Escherichia coli Alanine--tRNA ligase (alaS)

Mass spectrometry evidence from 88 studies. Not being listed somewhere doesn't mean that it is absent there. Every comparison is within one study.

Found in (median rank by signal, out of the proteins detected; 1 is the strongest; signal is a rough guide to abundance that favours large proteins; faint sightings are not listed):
cultured cells (Escherichia coli with Escherichia virus T7); rank 77 of 2700 (1 study)
cultured cells (Escherichia coli with Piromyces finnis); rank 70 of 1600 (1 study)
cultured cells; rank 120 of 1600 (72 studies, middle half 88 to 220)
cultured cells (Escherichia coli with Eggerthella lenta); rank 120 of 1300 (1 study)
biofilm; rank 300 of 2100 (2 studies, 220 to 370)
cultured cells (Escherichia coli with Escherichia phage hildybeyeler); rank 370 of 2400 (1 study)
adhered cells; rank 350 of 1000 (1 study)
SNU-C5 cells (Homo sapiens with Escherichia coli); rank 2000 of 9100 (1 study)
biofilm (Proteus mirabilis with Escherichia coli); rank 2500 of 5300 (1 study)
biofilm (Proteus mirabilis with Escherichia coli with Enterococcus faecalis); rank 2800 of 5700 (1 study)

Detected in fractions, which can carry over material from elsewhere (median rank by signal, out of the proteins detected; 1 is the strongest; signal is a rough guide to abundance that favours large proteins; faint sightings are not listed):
cultured cells, OOPS interphase; rank 23 of 1100 (1 study)
cultured cells, membrane vesicles, gradient fraction 8; rank 95 of 2000 (1 study)
cultured cells, membrane vesicles; rank 87 of 1500 (1 study)
culture medium (Escherichia phage lambda with Escherichia coli); rank 93 of 1500 (1 study)
cultured cells, membrane vesicles, gradient fraction 7; rank 110 of 2000 (1 study)
cultured cells, membrane vesicles, gradient fraction 10; rank 86 of 1100 (1 study)
cultured cells, membrane vesicles, gradient fraction 11; rank 130 of 1900 (1 study)
cultured cells, membrane vesicles, gradient fraction 6; rank 140 of 2000 (1 study)
cultured cells, membranes; rank 160 of 2000 (1 study)
cultured cells, Tris-soluble fraction; rank 110 of 830 (1 study)
cultured cells, soluble high molecular weight fraction; rank 160 of 1800 (1 study)
cultured cells, 50S ribosomal subunits; rank 97 of 560 (1 study)
cultured cells, 20S particles; rank 140 of 1100 (1 study)
cultured cells, 30S ribosomal particles; rank 140 of 1000 (1 study)
cultured cells, membrane vesicles, gradient fraction 5; rank 190 of 2000 (1 study)
colony biofilm, outer membrane and extracellular matrix; rank 110 of 610 (1 study)
cultured cells, inclusion bodies; rank 160 of 1100 (1 study)
cultured cells, protein aggregates; rank 240 of 2400 (1 study)
cultured cells, membrane vesicles, gradient fraction 3; rank 200 of 1600 (1 study)
cultured cells, membrane vesicles, gradient fraction 4; rank 240 of 2000 (1 study)
cultured cells, 40S particles; rank 230 of 1000 (1 study)
cultured cells, soluble fraction; rank 340 of 2100 (1 study)
cultured cells, insoluble fraction; rank 390 of 1900 (3 studies, 140 to 500)

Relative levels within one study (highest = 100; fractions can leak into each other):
fractions of cultured cells: Tris-soluble fraction 100, Tris/SDS-soluble fraction 59, Tris/Triton X-100-soluble fraction 46

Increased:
90 min outgrowth vs stationary phase (0 min) [Escherichia coli K-12 cells growing in LB]: 1.7-fold (n=2)
lon E240K suppressor vs rnpA49 parent, both at 40 C [Escherichia coli K-12 MG1655 cultures]: 1.5-fold (n=2)
5x rnpA49 amplification vs rnpA49 parent, both at 40 C [Escherichia coli K-12 MG1655 cultures]: 1.6-fold (n=2)
glucose plus casamino acids vs glucose only, strain LY177 [Escherichia coli cells grown in M9 minimal medium]: 1.8-fold (n=3)
EPEC-0 infection (2 h) vs uninfected [human SNU-C5 colorectal cancer cells]: 3.4-fold (n=2)
EPEC-1 infection (2 h) vs uninfected [human SNU-C5 colorectal cancer cells]: 15-fold (n=2)
EPEC-2 infection (2 h) vs uninfected [human SNU-C5 colorectal cancer cells]: 13-fold (n=2)
EPEC-1 TirAA infection (2 h) vs uninfected [human SNU-C5 colorectal cancer cells]: 18-fold (n=2)

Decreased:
evolved K4Me1 vs K4e parental strain [engineered formatotrophic Escherichia coli K4 strains]: 1.6-fold (n=3)
evolved K4Me2 vs K4e parental strain [engineered formatotrophic Escherichia coli K4 strains]: 1.9-fold (n=3)
strain LY177 vs strain BW25113, both in glucose [Escherichia coli cells grown in M9 minimal medium]: 1.7-fold (n=3)

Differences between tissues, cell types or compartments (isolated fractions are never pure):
Tris/SDS-soluble fraction vs Tris-soluble fraction [Escherichia coli K-12 MG1655 cells grown in LB to early stationary phase]: 1.7-fold lower (n=3)
outer membrane vesicles vs parent whole bacteria [Escherichia coli cultured cells]: 3.1-fold higher (n=3)